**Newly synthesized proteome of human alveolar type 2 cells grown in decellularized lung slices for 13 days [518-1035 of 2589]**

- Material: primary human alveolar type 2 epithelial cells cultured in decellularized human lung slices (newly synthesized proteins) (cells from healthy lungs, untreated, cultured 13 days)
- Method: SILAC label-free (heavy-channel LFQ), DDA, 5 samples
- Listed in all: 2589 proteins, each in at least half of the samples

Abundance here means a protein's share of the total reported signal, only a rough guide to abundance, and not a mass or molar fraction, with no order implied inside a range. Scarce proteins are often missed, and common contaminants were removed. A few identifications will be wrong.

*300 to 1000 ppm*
Alpha-actinin-1 (ACTN1); Alcohol dehydrogenase class-3 (ADH5); Aldo-keto reductase family 1 member B1 (AKR1B1); Aldo-keto reductase family 1 member B10 (AKR1B10); 4-trimethylaminobutyraldehyde dehydrogenase (ALDH9A1); Acidic leucine-rich nuclear phosphoprotein 32 family member A (ANP32A); Annexin A8-like protein 1 (ANXA8L1); ADP-ribosylation factor 1 (ARF1/ARF3); Actin-related protein 2/3 complex subunit 4 (ARPC4); Sarcoplasmic/endoplasmic reticulum calcium ATPase 2 (ATP2A2); ATP synthase F(0) complex subunit e, mitochondrial (ATP5ME); Barrier-to-autointegration factor (BANF1); Calpain-1 catalytic subunit (CAPN1); Calpain small subunit 1 (CAPNS1); F-actin-capping protein subunit beta (CAPZB); CD81 antigen (CD81); Cadherin-1 (CDH1); Clathrin light chain A (CLTA); Protein canopy homolog 2 (CNPY2); Collagen alpha-2(V) chain (COL5A2); Coatomer subunit zeta-1 (COPZ1); Rootletin (CROCC); Catenin alpha-1 (CTNNA1); Cytochrome c1, heme protein, mitochondrial (CYC1).
Dynactin subunit 2 (DCTN2); Desmoplakin (DSP); EH domain-containing protein 2 (EHD2); Eukaryotic translation initiation factor 3 subunit G (EIF3G); Eukaryotic translation initiation factor 4E (EIF4E); Eukaryotic translation initiation factor 6 (EIF6); Envoplakin (EVPL); Fumarate hydratase, mitochondrial (FH); Peptidyl-prolyl cis-trans isomerase FKBP5 (FKBP5); Glutaredoxin-1 (GLRX); Glia maturation factor beta (GMFB); Guanine nucleotide-binding protein G(i) subunit alpha-2 (GNAI2); Guanine nucleotide-binding protein G(I)/G(S)/G(T) subunit beta-2 (GNB2); Glutathione S-transferase omega-1 (GSTO1); Hepatoma-derived growth factor (HDGF); HLA class I histocompatibility antigen, A alpha chain (HLA-A); Heterogeneous nuclear ribonucleoprotein R (HNRNPR); Heat shock 70 kDa protein 4 (HSPA4); Hypoxia up-regulated protein 1 (HYOU1); Mesencephalic astrocyte-derived neurotrophic factor (MANF); Microtubule-associated protein 4 (MAP4); Matrin-3 (MATR3); Microfibril-associated glycoprotein 4 (MFAP4); Unconventional myosin-Ic (MYO1C).
Nascent polypeptide-associated complex subunit alpha, muscle-specific form (NACA); Nucleosome assembly protein 1-like 4 (NAP1L4); Napsin-A (NAPSA); NADH dehydrogenase [ubiquinone] 1 alpha subcomplex subunit 5 (NDUFA5); NADH dehydrogenase [ubiquinone] 1 alpha subcomplex subunit 8 (NDUFA8); Nuclear migration protein nudC (NUDC); 2-oxoglutarate dehydrogenase complex component E1 (OGDH); Platelet-activating factor acetylhydrolase IB subunit alpha2 (PAFAH1B2); ATP-dependent 6-phosphofructokinase, muscle type (PFKM); ATP-dependent 6-phosphofructokinase, platelet type (PFKP); Membrane-associated progesterone receptor component 1 (PGRMC1); Perilipin-3 (PLIN3); Serine/threonine-protein phosphatase PP1-beta catalytic subunit (PPP1CB); Protein PRR14L (PRR14L); Proteasome subunit alpha type-3 (PSMA3); Proteasome subunit alpha type-4 (PSMA4); Proteasome subunit alpha type-7 (PSMA7); Proteasome subunit beta type-6 (PSMB6); 26S proteasome regulatory subunit 6B (PSMC4); 26S proteasome regulatory subunit 8 (PSMC5); Proteasome activator complex subunit 1 (PSME1); Reticulocalbin-1 (RCN1); Large ribosomal subunit protein uL1 (RPL10A); Large ribosomal subunit protein eL21 (RPL21).
Large ribosomal subunit protein eL27 (RPL27); Large ribosomal subunit protein eL34 (RPL34); Small ribosomal subunit protein uS19 (RPS15); Small ribosomal subunit protein uS5 (RPS2); Ribosome-binding protein 1 (RRBP1); RNA-splicing ligase RtcB homolog (RTCB); Septin-2 (SEPTIN2); Septin-7 (SEPTIN7); Leukocyte elastase inhibitor (SERPINB1); Staphylococcal nuclease domain-containing protein 1 (SND1); NHP2-like protein 1 (SNU13); Sequestosome-1 (SQSTM1); Stomatin-like protein 2, mitochondrial (STOML2); Succinate--CoA ligase [GDP-forming] subunit beta, mitochondrial (SUCLG2); Tumor protein D54 (TPD52L2); Alpha-taxilin (TXLNA); Vimentin (VIM); Zinc finger protein 185 (ZNF185).

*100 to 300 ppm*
Alanine--tRNA ligase, cytoplasmic (AARS1); Phospholipid-transporting ATPase ABCA3 (ABCA3); Putative protein-lysine deacylase ABHD14B (ABHD14B); Costars family protein ABRACL (ABRACL); 3-ketoacyl-CoA thiolase, peroxisomal (ACAA1); Medium-chain specific acyl-CoA dehydrogenase, mitochondrial (ACADM); Short/branched chain specific acyl-CoA dehydrogenase, mitochondrial (ACADSB); Very long-chain specific acyl-CoA dehydrogenase, mitochondrial (ACADVL); Acetyl-CoA acetyltransferase, cytosolic (ACAT2); ATP-citrate synthase (ACLY); Cytosolic acyl coenzyme A thioester hydrolase (ACOT7); Actin-like protein 6A (ACTL6A); Alpha-centractin (ACTR1A).
Actin-related protein 2 (ACTR2); Adenosine kinase (ADK); Proteasomal ubiquitin receptor ADRM1 (ADRM1); Protein AHNAK2 (AHNAK2); Apoptosis-inducing factor 1, mitochondrial (AIFM1); Aminoacyl tRNA synthase complex-interacting multifunctional protein 1 (AIMP1); GTP:AMP phosphotransferase AK3, mitochondrial (AK3); Aldo-keto reductase family 1 member A1 (AKR1A1); CD166 antigen (ALCAM); Aldehyde dehydrogenase X, mitochondrial (ALDH1B1); Aldehyde dehydrogenase family 3 member A2 (ALDH3A2); Delta-1-pyrroline-5-carboxylate dehydrogenase, mitochondrial (ALDH4A1); Methylmalonate-semialdehyde/malonate-semialdehyde dehydrogenase [acylating], mitochondrial (ALDH6A1).
Alpha-aminoadipic semialdehyde dehydrogenase (ALDH7A1); THO complex subunit 4 (ALYREF); Ankyrin-3 (ANK3); Acidic leucine-rich nuclear phosphoprotein 32 family member B (ANP32B); Aminopeptidase N (ANPEP); Annexin A7 (ANXA7); Amine oxidase [copper-containing] 3 (AOC3); AP-2 complex subunit alpha-2 (AP2A2); Acylamino-acid-releasing enzyme (APEH); DNA repair nuclease/redox regulator APEX1 (APEX1); Adipocyte plasma membrane-associated protein (APMAP); Coatomer subunit delta (ARCN1); ADP-ribosylation factor 4 (ARF4).
ADP-ribosylation factor 5 (ARF5); Rho GTPase-activating protein 1 (ARHGAP1); Actin-related protein 2/3 complex subunit 2 (ARPC2); Actin-related protein 2/3 complex subunit 5 (ARPC5); Actin-related protein 2/3 complex subunit 5-like protein (ARPC5L); Asporin (ASPN); ATP synthase peripheral stalk subunit b, mitochondrial (ATP5PB); V-type proton ATPase 116 kDa subunit a 1 (ATP6V0A1); V-type proton ATPase subunit B, brain isoform (ATP6V1B2); BAG family molecular chaperone regulator 3 (BAG3); B-cell receptor-associated protein 31 (BCAP31); Branched-chain-amino-acid aminotransferase, mitochondrial (BCAT2); Mitochondrial chaperone BCS1 (BCS1L).
Biliverdin reductase A (BLVRA); BolA-like protein 2 (BOLA2); Transcription factor BTF3 (BTF3); Transcription factor BTF3 homolog 4 (BTF3L4); Calcyclin-binding protein (CACYBP); Calpain-2 catalytic subunit (CAPN2); Caprin-1 (CAPRIN1); F-actin-capping protein subunit alpha-2 (CAPZA2); Catalase (CAT); Caveolae-associated protein 2 (CAVIN2); CD151 antigen (CD151); CD44 antigen (CD44); Leukocyte surface antigen CD47 (CD47).
Hsp90 co-chaperone Cdc37 (CDC37); Protein CDV3 homolog (CDV3); Liver carboxylesterase 1 (CES1); Coiled-coil-helix-coiled-coil-helix domain-containing protein 2 (CHCHD2/CHCHD2P9); CDGSH iron-sulfur domain-containing protein 1 (CISD1); Chloride intracellular channel protein 4 (CLIC4); Clathrin interactor 1 (CLINT1); UMP-CMP kinase (CMPK1); CCHC-type zinc finger nucleic acid binding protein (CNBP); Cytosolic non-specific dipeptidase (CNDP2); Calponin-3 (CNN3); Collagen alpha-1(XV) chain (COL15A1); Collagen alpha-1(XVII) chain (COL17A1).
Collagen alpha-1(XXI) chain (COL21A1); Collagen alpha-4(IV) chain (COL4A4); Coatomer subunit beta' (COPB2); Coatomer subunit epsilon (COPE); Coronin-1B (CORO1B); Coronin-1C (CORO1C); Coactosin-like protein (COTL1); Cytochrome c oxidase subunit 5B, mitochondrial (COX5B); Cytochrome c oxidase subunit 7A2, mitochondrial (COX7A2); Copine-3 (CPNE3); Cleavage and polyadenylation specificity factor subunit 6 (CPSF6); Cellular retinoic acid-binding protein 2 (CRABP2); Cysteine-rich protein 1 (CRIP1).
Cysteine-rich protein 2 (CRIP2); Beta/gamma crystallin domain-containing protein 1 (CRYBG1); Catenin alpha-2 (CTNNA2); Catenin beta-1 (CTNNB1); CTP synthase 1 (CTPS1); Dipeptidyl peptidase 1 (CTSC); Cathepsin Z (CTSZ); Protein CutA (CUTA); NADH-cytochrome b5 reductase 1 (CYB5R1); Dystroglycan 1 (DAG1); Aspartate--tRNA ligase, cytoplasmic (DARS1); DAZ-associated protein 1 (DAZAP1); Drebrin (DBN1).
N(G),N(G)-dimethylarginine dimethylaminohydrolase 1 (DDAH1); D-dopachrome decarboxylase (DDT/DDTL); Probable ATP-dependent RNA helicase DDX17 (DDX17); ATP-dependent RNA helicase DDX3X (DDX3X); Dihydrolipoyllysine-residue acetyltransferase component of pyruvate dehydrogenase complex, mitochondrial (DLAT); Dihydrolipoyllysine-residue succinyltransferase component of 2-oxoglutarate dehydrogenase complex, mitochondrial (DLST); DnaJ homolog subfamily A member 2 (DNAJA2); DnaJ homolog subfamily B member 1 (DNAJB1); Dynamin-2 (DNM2); Dipeptidyl peptidase 3 (DPP3); Cytoplasmic dynein 1 intermediate chain 2 (DYNC1I2); Delta(3,5)-Delta(2,4)-dienoyl-CoA isomerase, mitochondrial (ECH1); EF-hand domain-containing protein D2 (EFHD2).
EH domain-containing protein 1 (EHD1); Eukaryotic translation initiation factor 1 (EIF1); Eukaryotic translation initiation factor 1A, X-chromosomal (EIF1AX/EIF1AY); Eukaryotic translation initiation factor 2 subunit 2 (EIF2S2); Eukaryotic translation initiation factor 2 subunit 3 (EIF2S3/EIF2S3B); Eukaryotic translation initiation factor 3 subunit B (EIF3B); Eukaryotic translation initiation factor 3 subunit I (EIF3I); Eukaryotic translation initiation factor 3 subunit J (EIF3J); Eukaryotic translation initiation factor 4B (EIF4B); Eukaryotic translation initiation factor 4 gamma 1 (EIF4G1); ELAV-like protein 1 (ELAVL1); Elongin-C (ELOC); Echinoderm microtubule-associated protein-like 2 (EML2).
Gamma-enolase (ENO2); Bifunctional glutamate/proline--tRNA ligase (EPRS1); ERO1-like protein alpha (ERO1A); Extended synaptotagmin-1 (ESYT1); Eukaryotic peptide chain release factor subunit 1 (ETF1); RNA-binding protein EWS (EWSR1); Phenylalanine--tRNA ligase beta subunit (FARSB); Ubiquitin-like FUBI-ribosomal protein eS30 fusion protein (FAU); rRNA 2'-O-methyltransferase fibrillarin (FBL); Farnesyl pyrophosphate synthase (FDPS); Peptidyl-prolyl cis-trans isomerase FKBP2 (FKBP2); Peptidyl-prolyl cis-trans isomerase FKBP3 (FKBP3); Peptidyl-prolyl cis-trans isomerase FKBP4 (FKBP4).
Protein flightless-1 homolog (FLII); Fibronectin (FN1); Ferritin light chain (FTL); Far upstream element-binding protein 1 (FUBP1); RNA-binding protein FUS (FUS); Ras GTPase-activating protein-binding protein 1 (G3BP1); Ras GTPase-activating protein-binding protein 2 (G3BP2); UDP-glucose 4-epimerase (GALE); Polypeptide N-acetylgalactosaminyltransferase 2 (GALNT2); Glycine--tRNA ligase (GARS1); Trifunctional purine biosynthetic protein adenosine-3 (GART); Glutamine amidotransferase-like class 1 domain-containing protein 3, mitochondrial (GATD3); Glutamate--cysteine ligase catalytic subunit (GCLC).
Glutamine--fructose-6-phosphate aminotransferase [isomerizing] 1 (GFPT1); Glyoxalase domain-containing protein 4 (GLOD4); Glutaredoxin-3 (GLRX3); Glutaminase kidney isoform, mitochondrial (GLS); Glutamine synthetase (GLUL); Ganglioside GM2 activator (GM2A); N-acetylglucosamine-6-sulfatase (GNS); Aspartate aminotransferase, cytoplasmic (GOT1); Glycerol-3-phosphate dehydrogenase, mitochondrial (GPD2); Glyoxylate reductase/hydroxypyruvate reductase (GRHPR); GrpE protein homolog 1, mitochondrial (GRPEL1); Eukaryotic peptide chain release factor GTP-binding subunit ERF3A (GSPT1); Glutathione reductase, mitochondrial (GSR).
Hydroxyacyl-coenzyme A dehydrogenase, mitochondrial (HADH); Haloacid dehalogenase-like hydrolase domain-containing protein 3 (HDHD3); Vigilin (HDLBP); Heme-binding protein 2 (HEBP2); Beta-hexosaminidase subunit beta (HEXB); 3-hydroxyisobutyrate dehydrogenase, mitochondrial (HIBADH); Adenosine 5'-monophosphoramidase HINT2 (HINT2); Hexokinase-1 (HK1); HLA class I histocompatibility antigen, B alpha chain (HLA-B); High mobility group protein B2 (HMGB2); Non-histone chromosomal protein HMG-14 (HMGN1); Non-histone chromosomal protein HMG-17 (HMGN2); Heterogeneous nuclear ribonucleoprotein A0 (HNRNPA0).
Heterogeneous nuclear ribonucleoprotein H3 (HNRNPH3); Heterogeneous nuclear ribonucleoprotein U-like protein 1 (HNRNPUL1); Heterogeneous nuclear ribonucleoprotein U-like protein 2 (HNRNPUL2); Homeodomain-only protein (HOPX); 3-hydroxyacyl-CoA dehydrogenase type-2 (HSD17B10); Very-long-chain 3-oxoacyl-CoA reductase (HSD17B12); Hydroxysteroid dehydrogenase-like protein 2 (HSDL2); Putative heat shock protein HSP 90-beta 4 (HSP90AB4P); Isocitrate dehydrogenase [NAD] subunit alpha, mitochondrial (IDH3A); Interleukin-18 (IL18); Interleukin-1 receptor antagonist protein (IL1RN); Interleukin enhancer-binding factor 2 (ILF2); Interleukin enhancer-binding factor 3 (ILF3).
Importin-5 (IPO5); Integrin alpha-6 (ITGA6); Integrin beta-4 (ITGB4); Isovaleryl-CoA dehydrogenase, mitochondrial (IVD); Junction plakoglobin (JUP); Lysine--tRNA ligase (KARS1); Histone acetyltransferase KAT6A (KAT6A); KH domain-containing, RNA-binding, signal transduction-associated protein 1 (KHDRBS1); Far upstream element-binding protein 2 (KHSRP); Kinesin-1 heavy chain (KIF5B); Importin subunit alpha-3 (KPNA4); Kinectin (KTN1); Ladinin-1 (LAD1).
Laminin subunit alpha-4 (LAMA4); Laminin subunit beta-1 (LAMB1); Laminin subunit gamma-2 (LAMC2); Lysosome-associated membrane glycoprotein 2 (LAMP2); Ragulator complex protein LAMTOR3 (LAMTOR3); Ragulator complex protein LAMTOR5 (LAMTOR5); Cytosol aminopeptidase (LAP3); Mitochondrial proton/calcium exchanger protein (LETM1); LIM domain and actin-binding protein 1 (LIMA1); Protein lin-7 homolog C (LIN7C); Protein ERGIC-53 (LMAN1); Lamin-B2 (LMNB2); Lon protease homolog, mitochondrial (LONP1).
Leucine-rich repeat flightless-interacting protein 1 (LRRFIP1); Putative RNA-binding protein Luc7-like 2 (LUC7L2); Dual specificity mitogen-activated protein kinase kinase 1 (MAP2K1); Dual specificity mitogen-activated protein kinase kinase 2 (MAP2K2); Microtubule-associated protein RP/EB family member 1 (MAPRE1); Myristoylated alanine-rich C-kinase substrate (MARCKS); S-adenosylmethionine synthase isoform type-2 (MAT2A); Calcium uniporter protein, mitochondrial (MCU); Mitofusin-1 (MFN1); Microsomal glutathione S-transferase 1 (MGST1); Myosin phosphatase Rho-interacting protein (MPRIP); Large ribosomal subunit protein bL12m (MRPL12); Large ribosomal subunit protein mL39 (MRPL39).
S-methyl-5'-thioadenosine phosphorylase (MTAP); Mitochondrial carrier homolog 2 (MTCH2); C-1-tetrahydrofolate synthase, cytoplasmic (MTHFD1); Myotrophin (MTPN); Myosin-14 (MYH14); Myoferlin (MYOF); Asparagine--tRNA ligase, cytoplasmic (NARS1); NADH dehydrogenase [ubiquinone] 1 alpha subcomplex subunit 13 (NDUFA13); Acyl carrier protein, mitochondrial (NDUFAB1); NADH dehydrogenase [ubiquinone] 1 beta subcomplex subunit 10 (NDUFB10); NADH dehydrogenase [ubiquinone] 1 beta subcomplex subunit 5, mitochondrial (NDUFB5); NADH dehydrogenase [ubiquinone] 1 beta subcomplex subunit 9 (NDUFB9); NADH-ubiquinone oxidoreductase 75 kDa subunit, mitochondrial (NDUFS1).
NADH dehydrogenase [ubiquinone] iron-sulfur protein 6, mitochondrial (NDUFS6); NADH dehydrogenase [ubiquinone] flavoprotein 1, mitochondrial (NDUFV1); Ubiquitin-like protein NEDD8 (NEDD8); Na(+)/H(+) exchange regulatory cofactor NHE-RF1 (NHERF1); Protein Niban 2 (NIBAN2); Protein NipSnap homolog 1 (NIPSNAP1); Omega-amidase NIT2 (NIT2); Nucleolar and coiled-body phosphoprotein 1 (NOLC1); Nucleolar protein 56 (NOP56); Puromycin-sensitive aminopeptidase (NPEPPS); NSFL1 cofactor p47 (NSFL1C); Nucleobindin-1 (NUCB1); ADP-sugar pyrophosphatase (NUDT5).
Ornithine aminotransferase, mitochondrial (OAT); Mimecan (OGN); Obg-like ATPase 1 (OLA1); Succinyl-CoA:3-ketoacid coenzyme A transferase 1, mitochondrial (OXCT1); Protein kinase C and casein kinase substrate in neurons protein 2 (PACSIN2); Bifunctional phosphoribosylaminoimidazole carboxylase/phosphoribosylaminoimidazole succinocarboxamide synthetase (PAICS); InaD-like protein (PATJ); PEST proteolytic signal-containing nuclear protein (PCNP); Programmed cell death protein 5 (PDCD5); Programmed cell death 6-interacting protein (PDCD6IP); Pyruvate dehydrogenase E1 component subunit alpha, somatic form, mitochondrial (PDHA1); Pyruvate dehydrogenase E1 component subunit beta, mitochondrial (PDHB); PDZ and LIM domain protein 2 (PDLIM2).
PDZ and LIM domain protein 5 (PDLIM5); Prefoldin subunit 1 (PFDN1); Prefoldin subunit 2 (PFDN2); D-3-phosphoglycerate dehydrogenase (PHGDH); 14 kDa phosphohistidine phosphatase (PHPT1); Presequence protease, mitochondrial (PITRM1); Purine nucleoside phosphorylase (PNP); Serine/threonine-protein phosphatase PP1-alpha catalytic subunit (PPP1CA); Protein phosphatase 1 regulatory subunit 12A (PPP1R12A); Protein phosphatase 1 regulatory subunit 14B (PPP1R14B); Serine/threonine-protein phosphatase 2A catalytic subunit alpha isoform (PPP2CA); cAMP-dependent protein kinase type II-alpha regulatory subunit (PRKAR2A); DNA-dependent protein kinase catalytic subunit (PRKDC).
Pre-mRNA-processing factor 19 (PRPF19); Ribose-phosphate pyrophosphokinase 1 (PRPS1); Protein PRRC2C (PRRC2C); Phosphoserine aminotransferase (PSAT1); Proteasome subunit alpha type-1 (PSMA1); Proteasome subunit alpha type-2 (PSMA2); Proteasome subunit beta type-1 (PSMB1); Proteasome subunit beta type-5 (PSMB5); Proteasome subunit beta type-7 (PSMB7); Proteasome subunit beta type-8 (PSMB8); 26S proteasome regulatory subunit 4 (PSMC1); 26S proteasome regulatory subunit 7 (PSMC2); 26S proteasome regulatory subunit 6A (PSMC3).
26S proteasome non-ATPase regulatory subunit 11 (PSMD11); 26S proteasome non-ATPase regulatory subunit 14 (PSMD14); 26S proteasome non-ATPase regulatory subunit 2 (PSMD2); 26S proteasome non-ATPase regulatory subunit 3 (PSMD3); 26S proteasome non-ATPase regulatory subunit 4 (PSMD4); 26S proteasome non-ATPase regulatory subunit 9 (PSMD9); Proteasome activator complex subunit 2 (PSME2); Poly(U)-binding-splicing factor PUF60 (PUF60); Partner of Y14 and mago (PYM1); Ras-related protein Rab-10 (RAB10); Ras-related protein Rab-11B (RAB11B/RAB11A); Ras-related protein Rab-14 (RAB14); Ras-related protein Rab-2A (RAB2A).
Ras-related protein Rab-5B (RAB5B); Ras-related protein Rab-7a (RAB7A); Ras-related C3 botulinum toxin substrate 1 (RAC1/RAC3); UV excision repair protein RAD23 homolog B (RAD23B); RNA-binding protein Raly (RALY); Ras-related protein Rap-1b (RAP1B/RAP1BL/RAP1A); Histone-binding protein RBBP4 (RBBP4); Histone-binding protein RBBP7 (RBBP7); RNA-binding protein 14 (RBM14); RNA-binding protein 8A (RBM8A); Protein RCC2 (RCC2); Radixin (RDX); Large ribosomal subunit protein eL20 (RPL18A).
Large ribosomal subunit protein uL14 (RPL23); Large ribosomal subunit protein eL28 (RPL28); Ribosomal protein eL42-like (RPL36AL/RPL36A); Large ribosomal subunit protein eL38 (RPL38); Large ribosomal subunit protein uL6 (RPL9); Small ribosomal subunit protein uS15 (RPS13); Small ribosomal subunit protein uS8 (RPS15A); Small ribosomal subunit protein uS9 (RPS16); Small ribosomal subunit protein eS17 (RPS17); Small ribosomal subunit protein eS24 (RPS24); Small ribosomal subunit protein uS3 (RPS3); Small ribosomal subunit protein uS7 (RPS5); Small ribosomal subunit protein uS4 (RPS9).
Ras-related protein R-Ras (RRAS); Reticulon-4 (RTN4); RuvB-like 2 (RUVBL2); Protein S100-A4 (S100A4); Protein S100-A9 (S100A9); SAP domain-containing ribonucleoprotein (SARNP); Succinate dehydrogenase [ubiquinone] iron-sulfur subunit, mitochondrial (SDHB); Protein SEC13 homolog (SEC13); Protein transport protein Sec31A (SEC31A); Methanethiol oxidase (SELENBP1); Semaphorin-3B (SEMA3B); Septin-11 (SEPTIN11); Septin-9 (SEPTIN9).
Splicing factor 1 (SF1); Splicing factor 3B subunit 2 (SF3B2); Adapter SH3BGRL (SH3BGRL); S-phase kinase-associated protein 1 (SKP1); Monocarboxylate transporter 4 (SLC16A3); Tricarboxylate transport protein, mitochondrial (SLC25A1); Mitochondrial 2-oxoglutarate/malate carrier protein (SLC25A11); Mitochondrial adenyl nucleotide antiporter SLC25A24 (SLC25A24); SRA stem-loop-interacting RNA-binding protein, mitochondrial (SLIRP); Sarcolemmal membrane-associated protein (SLMAP); Synaptosomal-associated protein 23 (SNAP23); U1 small nuclear ribonucleoprotein A (SNRPA); U1 small nuclear ribonucleoprotein C (SNRPC).
Small nuclear ribonucleoprotein Sm D1 (SNRPD1); Small nuclear ribonucleoprotein F (SNRPF); Beta-1-syntrophin (SNTB1); Signal peptidase complex subunit 1 (SPCS1); Signal recognition particle 14 kDa protein (SRP14); Signal recognition particle subunit SRP72 (SRP72); Signal recognition particle 9 kDa protein (SRP9); Serine/arginine repetitive matrix protein 2 (SRRM2); Serine/arginine-rich splicing factor 1 (SRSF1); Serine/arginine-rich splicing factor 10 (SRSF10); Serine/arginine-rich splicing factor 6 (SRSF6); Lupus La protein (SSB); Hsc70-interacting protein (ST13/ST13P4/ST13P5).
Serine/threonine-protein kinase 24 (STK24); Serine-threonine kinase receptor-associated protein (STRAP); Activated RNA polymerase II transcriptional coactivator p15 (SUB1); Small ubiquitin-related modifier 1 (SUMO1/SUMO1P1); SUN domain-containing protein 1 (SUN1); Transforming acidic coiled-coil-containing protein 2 (TACC2); TATA-binding protein-associated factor 2N (TAF15); TAR DNA-binding protein 43 (TARDBP); Threonine--tRNA ligase 1, cytoplasmic (TARS1); Tax1-binding protein 3 (TAX1BP3); Very-long-chain enoyl-CoA reductase (TECR); Testin (TES); Protein TFG (TFG).
Thyroid hormone receptor-associated protein 3 (THRAP3); Mitochondrial import inner membrane translocase subunit Tim8 A (TIMM8A); Mitochondrial import inner membrane translocase subunit Tim9 (TIMM9); Tight junction protein 1 (TJP1); Transmembrane emp24 domain-containing protein 2 (TMED2); Transmembrane emp24 domain-containing protein 7 (TMED7); Transmembrane emp24 domain-containing protein 9 (TMED9); Transmembrane protein 43 (TMEM43); Thiol S-methyltransferase TMT1A (TMT1A); Tenascin (TNC); Tumor necrosis factor ligand superfamily member 13 (TNFSF13); DNA topoisomerase 1 (TOP1); Tumor protein D52 (TPD52).
Tripeptidyl-peptidase 1 (TPP1); Nucleoprotein TPR (TPR); Transformer-2 protein homolog beta (TRA2B); Heat shock protein 75 kDa, mitochondrial (TRAP1); Tripartite motif-containing protein 29 (TRIM29); Tubulin alpha-1C chain (TUBA1C); Tubulin beta-2B chain (TUBB2B); Thioredoxin domain-containing protein 12 (TXNDC12); Thioredoxin-like protein 1 (TXNL1); Splicing factor U2AF 65 kDa subunit (U2AF2); Ubiquitin-conjugating enzyme E2 variant 1 (UBE2V1); Ubiquilin-1 (UBQLN1); Ubiquitin carboxyl-terminal hydrolase isozyme L3 (UCHL3).
Ubiquitin-fold modifier 1 (UFM1); Vesicle-associated membrane protein 8 (VAMP8); Vesicle-associated membrane protein-associated protein A (VAPA); Vesicle-associated membrane protein-associated protein B/C (VAPB); Valine--tRNA ligase (VARS1); Vasodilator-stimulated phosphoprotein (VASP); Synaptic vesicle membrane protein VAT-1 homolog (VAT1); Vacuolar protein sorting-associated protein 29 (VPS29); X-ray repair cross-complementing protein 5 (XRCC5); Tyrosine--tRNA ligase, cytoplasmic (YARS1); Y-box-binding protein 3 (YBX3); Zyxin (ZYX).